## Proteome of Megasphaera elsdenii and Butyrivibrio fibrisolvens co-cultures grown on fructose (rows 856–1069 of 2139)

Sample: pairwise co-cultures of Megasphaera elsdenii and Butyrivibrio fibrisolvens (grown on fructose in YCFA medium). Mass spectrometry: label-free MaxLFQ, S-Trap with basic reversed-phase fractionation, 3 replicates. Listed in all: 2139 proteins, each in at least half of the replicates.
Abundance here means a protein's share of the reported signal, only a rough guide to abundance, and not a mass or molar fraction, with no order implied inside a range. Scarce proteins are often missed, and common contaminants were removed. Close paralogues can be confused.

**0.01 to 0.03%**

| gene or accession | name | matched species |
| --- | --- | --- |
| AVO73578.1 | homocysteine S-methyltransferase | Megasphaera elsdenii |
| AVO73603.1 | type III-A CRISPR-associated protein Csm2 | Megasphaera elsdenii |
| AVO73645.1 | peptidase T | Megasphaera elsdenii |
| AVO73661.1 | flavin reductase family protein | Megasphaera elsdenii |
| AVO73727.1 | CoA transferase subunit B | Megasphaera elsdenii |
| AVO73779.1 | 3-deoxy-manno-octulosonate cytidylyltransferase | Megasphaera elsdenii |
| AVO73787.1 | UDP-3-O-[3-hydroxymyristoyl] N-acetylglucosamine deacetylase | Megasphaera elsdenii |
| AVO73791.1 | flavodoxin | Megasphaera elsdenii |
| AVO73932.1 | nickel-dependent lactate racemase | Megasphaera elsdenii |
| AVO73944.1 | hypothetical protein C6362_02715 | Megasphaera elsdenii |
| AVO73962.1 | 3-phosphoshikimate 1-carboxyvinyltransferase | Megasphaera elsdenii |
| AVO73963.1 | 3-dehydroquinate synthase | Megasphaera elsdenii |
| AVO73971.1 | L-serine ammonia-lyase, iron-sulfur-dependent, subunit beta | Megasphaera elsdenii |
| AVO74004.1 | thiamine phosphate synthase | Megasphaera elsdenii |
| AVO74016.1 | hypothetical protein C6362_03115 | Megasphaera elsdenii |
| AVO74040.1 | N-acetylglucosamine-6-phosphate deacetylase | Megasphaera elsdenii |
| AVO74114.1 | hydrogenase expression/formation protein HypE | Megasphaera elsdenii |
| AVO74130.1 | cobalt chelatase | Megasphaera elsdenii |
| AVO74142.1 | YbaB/EbfC family nucleoid-associated protein | Megasphaera elsdenii |
| AVO74149.1 | hypothetical protein C6362_03915 | Megasphaera elsdenii |
| AVO74152.1 | diaminopimelate epimerase | Megasphaera elsdenii |
| AVO74154.1 | hydratase | Megasphaera elsdenii |
| AVO74158.1 | acetolactate decarboxylase | Megasphaera elsdenii |
| AVO74165.1 | DNA polymerase III subunit beta | Megasphaera elsdenii |
| AVO74175.1 | D-alanyl-D-alanine carboxypeptidase | Megasphaera elsdenii |
| AVO74179.1 | PTS fructose transporter subunit IIC | Megasphaera elsdenii |
| AVO74230.1 | xanthine phosphoribosyltransferase | Megasphaera elsdenii |
| AVO74307.1 | MBL fold metallo-hydrolase | Megasphaera elsdenii |
| AVO74352.1 | NYN domain-containing protein | Megasphaera elsdenii |
| AVO74403.1 | iron hydrogenase | Megasphaera elsdenii |
| AVO74421.1 | 30S ribosomal protein S10 | Megasphaera elsdenii |
| AVO74459.1 | capsular biosynthesis protein | Megasphaera elsdenii |
| AVO74491.1 | carbamoyl-phosphate synthase large subunit | Megasphaera elsdenii |
| AVO74502.1 | ABC transporter ATP-binding protein | Megasphaera elsdenii |
| AVO74516.1 | PTS sugar transporter subunit IIA | Megasphaera elsdenii |
| AVO74547.1 | UDP-N-acetylglucosamine 1-carboxyvinyltransferase | Megasphaera elsdenii |
| AVO74573.1 | recombinase RecA | Megasphaera elsdenii |
| AVO74580.1 | (d)CMP kinase | Megasphaera elsdenii |
| AVO74668.1 | phosphoribosylaminoimidazolecarboxamide formyltransferase | Megasphaera elsdenii |
| AVO74756.1 | acetolactate synthase large subunit | Megasphaera elsdenii |
| AVO74768.1 | DNA-binding response regulator | Megasphaera elsdenii |
| AVO74803.1 | phenylalanine--tRNA ligase subunit alpha | Megasphaera elsdenii |
| AVO74899.1 | lactoylglutathione lyase | Megasphaera elsdenii |
| AVO74919.1 | U32 family peptidase | Megasphaera elsdenii |
| AVO74966.1 | leucine--tRNA ligase | Megasphaera elsdenii |
| AVO75026.1 | glutamate-5-semialdehyde dehydrogenase | Megasphaera elsdenii |
| AVO75039.1 | molecular chaperone HtpG | Megasphaera elsdenii |
| AVO75053.1 | MBL fold metallo-hydrolase | Megasphaera elsdenii |
| AVO75057.1 | histidine--tRNA ligase | Megasphaera elsdenii |
| AVO75094.1 | ATP-dependent chaperone ClpB | Megasphaera elsdenii |
| AVO75106.1 | peptidase S58 family protein | Megasphaera elsdenii |
| AVO75211.1 | dTDP-4-dehydrorhamnose 3,5-epimerase | Megasphaera elsdenii |
| AVO75221.1 | glutamate-1-semialdehyde-2,1-aminomutase | Megasphaera elsdenii |
| AVO75257.1 | hypothetical protein C6362_10060 | Megasphaera elsdenii |
| AVO75291.1 | flavodoxin-dependent (E)-4-hydroxy-3-methylbut-2-enyl-diphosphate synthase | Megasphaera elsdenii |
| AVO75304.1 | F420-0:Gamma-glutamyl ligase | Megasphaera elsdenii |
| AVO75305.1 | XTP/dITP diphosphatase | Megasphaera elsdenii |
| AVO75328.1 | Stp1/IreP family PP2C-type Ser/Thr phosphatase | Megasphaera elsdenii |
| AVO75345.1 | Hsp33 family molecular chaperone HslO | Megasphaera elsdenii |
| AVO75387.1 | cyclase family protein | Megasphaera elsdenii |
| AVO75438.1 | phosphoribosylglycinamide formyltransferase | Megasphaera elsdenii |
| AVO75440.1 | amidophosphoribosyltransferase | Megasphaera elsdenii |
| AVO75476.1 | oxidoreductase | Megasphaera elsdenii |
| AVO75569.1 | GntR family transcriptional regulator | Megasphaera elsdenii |
| AVO75571.1 | ATP-dependent metallopeptidase FtsH/Yme1/Tma family protein | Megasphaera elsdenii |
| CCC72292.1 | oxidoreductase | Megasphaera elsdenii |
| CCC73906.1 | putative uncharacterized protein | Megasphaera elsdenii |
| CCC74056.1 | phosphoglucomutase/phosphomannomutase family protein | Megasphaera elsdenii |
| SHH02806.1 | 1,4-alpha-glucan branching enzyme | Butyrivibrio fibrisolvens |
| SHH04531.1 | hypothetical protein SAMN02745229_00078 | Butyrivibrio fibrisolvens |
| SHH06029.1 | L-lactate dehydrogenase | Butyrivibrio fibrisolvens |
| SHH12726.1 | oligopeptide transport system ATP-binding protein | Butyrivibrio fibrisolvens |
| SHH13764.1 | Thioredoxin reductase | Butyrivibrio fibrisolvens |
| SHH14251.1 | hypothetical protein SAMN02745229_00341 | Butyrivibrio fibrisolvens |
| SHH41069.1 | iron (metal) dependent repressor, DtxR family | Butyrivibrio fibrisolvens |
| SHH43197.1 | TIGR03943 family protein | Butyrivibrio fibrisolvens |
| SHH47309.1 | spermidine/putrescine transport system ATP-binding protein | Butyrivibrio fibrisolvens |
| SHH47599.1 | phosphate:acyl-[acyl carrier protein] acyltransferase | Butyrivibrio fibrisolvens |
| SHH48736.1 | ribose-phosphate pyrophosphokinase | Butyrivibrio fibrisolvens |
| SHH55478.1 | hypothetical protein SAMN02745229_00656 | Butyrivibrio fibrisolvens |
| SHH56011.1 | trk system potassium uptake protein TrkA | Butyrivibrio fibrisolvens |
| SHH67518.1 | endoglucanase | Butyrivibrio fibrisolvens |
| SHH68480.1 | galactokinase | Butyrivibrio fibrisolvens |
| SHH69736.1 | hypothetical protein SAMN02745229_00851 | Butyrivibrio fibrisolvens |
| SHH69790.1 | ribulose-phosphate 3-epimerase | Butyrivibrio fibrisolvens |
| SHH70512.1 | L-arabinose isomerase | Butyrivibrio fibrisolvens |
| SHH82445.1 | diaminopimelate decarboxylase | Butyrivibrio fibrisolvens |
| SHH83003.1 | Cysteine-rich secretory protein family protein | Butyrivibrio fibrisolvens |
| SHH88281.1 | Uncharacterized conserved protein, contains FIST_N domain | Butyrivibrio fibrisolvens |
| SHH88752.1 | Cystathionine beta-lyase family protein involved in aluminum resistance | Butyrivibrio fibrisolvens |
| SHH89259.1 | putative multiple sugar transport system ATP-binding protein | Butyrivibrio fibrisolvens |
| SHH94175.1 | starch synthase | Butyrivibrio fibrisolvens |
| SHH94296.1 | guanylate kinase | Butyrivibrio fibrisolvens |
| SHH94686.1 | hypothetical protein SAMN02745229_01284 | Butyrivibrio fibrisolvens |
| SHI02844.1 | NADH-FMN oxidoreductase RutF, flavin reductase (DIM6/NTAB) family | Butyrivibrio fibrisolvens |
| SHI03337.1 | N-acetylneuraminate synthase | Butyrivibrio fibrisolvens |
| SHI03517.1 | hypothetical protein SAMN02745229_01335 | Butyrivibrio fibrisolvens |
| SHI03775.1 | carbamoyl-phosphate synthase large subunit | Butyrivibrio fibrisolvens |
| SHI11186.1 | hypothetical protein SAMN02745229_01472 | Butyrivibrio fibrisolvens |
| SHI12888.1 | Respiratory-chain NADH dehydrogenase, subunit | Butyrivibrio fibrisolvens |
| SHI12961.1 | hydrogenase expression/formation protein HypE | Butyrivibrio fibrisolvens |
| SHI15464.1 | two-component system, chemotaxis family, response regulator CheY | Butyrivibrio fibrisolvens |
| SHI15702.1 | Transcriptional regulator, contains XRE-family HTH domain | Butyrivibrio fibrisolvens |
| SHI18379.1 | simple sugar transport system substrate-binding protein | Butyrivibrio fibrisolvens |
| SHI18440.1 | Enterochelin esterase | Butyrivibrio fibrisolvens |
| SHI18610.1 | methyl-accepting chemotaxis protein | Butyrivibrio fibrisolvens |
| SHI18727.1 | xylulose-5-phosphate/fructose-6-phosphate phosphoketolase | Butyrivibrio fibrisolvens |
| SHI20028.1 | branched-chain amino acid transport system ATP-binding protein | Butyrivibrio fibrisolvens |
| SHI20062.1 | D-alanine-D-alanine ligase | Butyrivibrio fibrisolvens |
| SHI20535.1 | carbohydrate diacid regulator | Butyrivibrio fibrisolvens |
| SHI23204.1 | ATP phosphoribosyltransferase | Butyrivibrio fibrisolvens |
| SHI23218.1 | imidazoleglycerol-phosphate dehydratase | Butyrivibrio fibrisolvens |
| SHI23224.1 | phosphoribosyl-ATP pyrophosphatase /phosphoribosyl-AMP cyclohydrolase | Butyrivibrio fibrisolvens |
| SHI23347.1 | nicotinate-nucleotide adenylyltransferase | Butyrivibrio fibrisolvens |
| SHI24452.1 | indolepyruvate ferredoxin oxidoreductase alpha subunit | Butyrivibrio fibrisolvens |
| SHI24487.1 | Uncharacterized conserved protein, contains tandem ACT domains | Butyrivibrio fibrisolvens |
| SHI25052.1 | Acetyltransferase (GNAT) domain-containing protein | Butyrivibrio fibrisolvens |
| SHI25059.1 | Acetyltransferase (GNAT) domain-containing protein | Butyrivibrio fibrisolvens |
| SHI25337.1 | 2-C-methyl-D-erythritol 2,4-cyclodiphosphate synthase | Butyrivibrio fibrisolvens |
| SHI25388.1 | peptide chain release factor 1 | Butyrivibrio fibrisolvens |
| SHI25459.1 | N-acetylglutamate kinase | Butyrivibrio fibrisolvens |
| SHI25521.1 | Protein of unknown function | Butyrivibrio fibrisolvens |
| SHI26160.1 | beta-galactosidase | Butyrivibrio fibrisolvens |
| SHI26854.1 | Acyl-CoA hydrolase | Butyrivibrio fibrisolvens |
| SHI27067.1 | small subunit ribosomal protein S14 | Butyrivibrio fibrisolvens |
| SHI27112.1 | protein translocase subunit secY/sec61 alpha | Butyrivibrio fibrisolvens |
| SHI27696.1 | phosphoribosylaminoimidazole-succinocarboxamide synthase | Butyrivibrio fibrisolvens |
| SHI28472.1 | Glycerophosphoryl diester phosphodiesterase | Butyrivibrio fibrisolvens |
| SHI28655.1 | GDSL-like Lipase/Acylhydrolase family protein | Butyrivibrio fibrisolvens |
| SHI28895.1 | type III pantothenate kinase | Butyrivibrio fibrisolvens |
| SHI34729.1 | Cell fate regulator YaaT, PSP1 superfamily (controls sporulation, competence, biofilm development) | Butyrivibrio fibrisolvens |
| SHI34871.1 | Alpha galactosidase A | Butyrivibrio fibrisolvens |
| SHI38237.1 | 4-O-beta-D-mannosyl-D-glucose phosphorylase | Butyrivibrio fibrisolvens |
| SHI38938.1 | metallo-beta-lactamase family protein | Butyrivibrio fibrisolvens |
| SHI42133.1 | oligopeptide transport system substrate-binding protein | Butyrivibrio fibrisolvens |
| SHI44098.1 | 4-diphosphocytidyl-2-C-methyl-D-erythritol kinase | Butyrivibrio fibrisolvens |
| SHI46748.1 | ATP-dependent Clp protease ATP-binding subunit ClpC | Butyrivibrio fibrisolvens |
| SHI49907.1 | 8-oxo-dGTP pyrophosphatase MutT, NUDIX family | Butyrivibrio fibrisolvens |
| SHI49958.1 | Nitroreductase | Butyrivibrio fibrisolvens |
| SHI51948.1 | Hpr(Ser) kinase/phosphatase | Butyrivibrio fibrisolvens |
| SHI53463.1 | F-type H+-transporting ATPase subunit delta | Butyrivibrio fibrisolvens |
| SHI53562.1 | F-type H+-transporting ATPase subunit gamma | Butyrivibrio fibrisolvens |
| SHI55519.1 | Ig-like domain (group 3) | Butyrivibrio fibrisolvens |
| SHI56021.1 | DNA gyrase subunit A | Butyrivibrio fibrisolvens |
| SHI56063.1 | DNA gyrase subunit B | Butyrivibrio fibrisolvens |
| SHI56194.1 | DNA polymerase-3 subunit beta | Butyrivibrio fibrisolvens |
| SHI56425.1 | YidC/Oxa1 family membrane protein insertase | Butyrivibrio fibrisolvens |
| SHI56946.1 | PhoH-like ATPase | Butyrivibrio fibrisolvens |
| SHI58799.1 | ribosome maturation factor RimP | Butyrivibrio fibrisolvens |
| SHI58950.1 | Ribosomal protein L7Ae | Butyrivibrio fibrisolvens |
| SHI62044.1 | Protein N-acetyltransferase, RimJ/RimL family | Butyrivibrio fibrisolvens |
| SHI62515.1 | 4Fe-4S binding domain-containing protein | Butyrivibrio fibrisolvens |
| SHI72592.1 | thioredoxin reductase (NADPH) | Butyrivibrio fibrisolvens |
| SHI72841.1 | serine O-acetyltransferase | Butyrivibrio fibrisolvens |
| SHI84818.1 | electron transport complex protein RnfG | Butyrivibrio fibrisolvens |
| SHI90496.1 | DNA-binding response regulator, OmpR family, contains REC and winged-helix (wHTH) domain | Butyrivibrio fibrisolvens |
| SHI91766.1 | LytTr DNA-binding domain-containing protein | Butyrivibrio fibrisolvens |
| SHI92127.1 | molecular chaperone Hsp33 | Butyrivibrio fibrisolvens |
| SHI92754.1 | 4-alpha-glucanotransferase | Butyrivibrio fibrisolvens |
| SHI98181.1 | ATP-dependent Clp protease ATP-binding subunit ClpB | Butyrivibrio fibrisolvens |
| SHI98309.1 | ATP-dependent Clp protease ATP-binding subunit ClpX | Butyrivibrio fibrisolvens |
| SHJ00265.1 | hypothetical protein SAMN02745229_03958 | Butyrivibrio fibrisolvens |
| SHJ01426.1 | polar amino acid transport system ATP-binding protein | Butyrivibrio fibrisolvens |
| SHJ02962.1 | Diadenosine tetraphosphate (Ap4A) hydrolase | Butyrivibrio fibrisolvens |
| SHJ04735.1 | glutamate-5-semialdehyde dehydrogenase | Butyrivibrio fibrisolvens |
| SHJ06027.1 | transcriptional attenuator, LytR family | Butyrivibrio fibrisolvens |
| SHJ07053.1 | hypothetical protein SAMN02745229_04058 | Butyrivibrio fibrisolvens |
| SHJ07725.1 | 8-oxo-dGTP diphosphatase | Butyrivibrio fibrisolvens |
| WP_014015667.1 | NAD(P)-dependent oxidoreductase | Megasphaera elsdenii |
| WP_014015817.1 | ABC transporter substrate-binding protein | Megasphaera elsdenii |
| WP_014016113.1 | HAD family hydrolase | Megasphaera elsdenii |

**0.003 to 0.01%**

| gene or accession | protein name | matched species |
| --- | --- | --- |
| AVO73487.1 | metal-dependent hydrolase | Megasphaera elsdenii |
| AVO73621.1 | alpha-hydroxy-acid oxidizing enzyme | Megasphaera elsdenii |
| AVO73723.1 | kinase/pyrophosphorylase | Megasphaera elsdenii |
| AVO73769.1 | hypothetical protein C6362_01725 | Megasphaera elsdenii |
| AVO73793.1 | nickel-dependent lactate racemase | Megasphaera elsdenii |
| AVO73812.1 | energy-coupling factor transporter ATPase | Megasphaera elsdenii |
| AVO73852.1 | polyamine aminopropyltransferase | Megasphaera elsdenii |
| AVO74014.1 | glycerol dehydrogenase | Megasphaera elsdenii |
| AVO74311.1 | FAD-binding oxidoreductase | Megasphaera elsdenii |
| AVO74527.1 | glutamine--fructose-6-phosphate transaminase (isomerizing) | Megasphaera elsdenii |
| AVO74650.1 | 4-hydroxy-tetrahydrodipicolinate synthase | Megasphaera elsdenii |
| AVO74671.1 | signal recognition particle protein | Megasphaera elsdenii |
| AVO75028.1 | HD domain-containing protein | Megasphaera elsdenii |
| AVO75065.1 | deoxyuridine 5'-triphosphate nucleotidohydrolase | Megasphaera elsdenii |
| AVO75066.1 | NUDIX hydrolase | Megasphaera elsdenii |
| AVO75233.1 | dihydroorotate dehydrogenase | Megasphaera elsdenii |
| AVO75615.1 | UDP-N-acetylmuramoyl-L-alanyl-D-glutamate--2,6-diaminopimelate ligase | Megasphaera elsdenii |
| SHH03040.1 | preprotein translocase subunit YajC | Butyrivibrio fibrisolvens |
| SHH14493.1 | hypothetical protein SAMN02745229_00347 | Butyrivibrio fibrisolvens |
| SHH44933.1 | Isopentenyldiphosphate isomerase | Butyrivibrio fibrisolvens |
| SHH53993.1 | transcriptional repressor NrdR | Butyrivibrio fibrisolvens |
| SHH69892.1 | N-carbamoylputrescine amidase | Butyrivibrio fibrisolvens |
| SHI15326.1 | chemotaxis protein CheD | Butyrivibrio fibrisolvens |
| SHI15543.1 | flagellar basal-body rod modification protein FlgD | Butyrivibrio fibrisolvens |
| SHI15672.1 | transcriptional pleiotropic repressor | Butyrivibrio fibrisolvens |
| SHI18291.1 | Acetyl esterase/lipase | Butyrivibrio fibrisolvens |
| SHI18369.1 | simple sugar transport system ATP-binding protein | Butyrivibrio fibrisolvens |
| SHI20526.1 | cell division transport system ATP-binding protein | Butyrivibrio fibrisolvens |
| SHI22010.1 | Putative adhesin | Butyrivibrio fibrisolvens |
| SHI22471.1 | L-glyceraldehyde 3-phosphate reductase | Butyrivibrio fibrisolvens |
| SHI22849.1 | Chromosome partitioning ATPase, Mrp family, contains Fe-S cluster | Butyrivibrio fibrisolvens |
| SHI23085.1 | Uncharacterized conserved protein YloU, alkaline shock protein (Asp23) family | Butyrivibrio fibrisolvens |
| SHI24149.1 | hypothetical protein SAMN02745229_02313 | Butyrivibrio fibrisolvens |
| SHI25440.1 | N-acetyl-gamma-glutamyl-phosphate reductase | Butyrivibrio fibrisolvens |
| SHI25992.1 | cysteine desulfurase / selenocysteine lyase | Butyrivibrio fibrisolvens |
| SHI27734.1 | PH domain-containing protein | Butyrivibrio fibrisolvens |
| SHI45374.1 | hypothetical protein SAMN02745229_03103 | Butyrivibrio fibrisolvens |
| SHI55471.1 | beta-galactosidase | Butyrivibrio fibrisolvens |
| SHI56149.1 | ribosome-associated protein | Butyrivibrio fibrisolvens |
| SHI72208.1 | hypothetical protein SAMN02745229_03517 | Butyrivibrio fibrisolvens |
| SHI86263.1 | hypothetical protein SAMN02745229_03744 | Butyrivibrio fibrisolvens |
| SHI96762.1 | hypothetical protein SAMN02745229_03907 | Butyrivibrio fibrisolvens |
| SHJ04042.1 | Right handed beta helix region | Butyrivibrio fibrisolvens |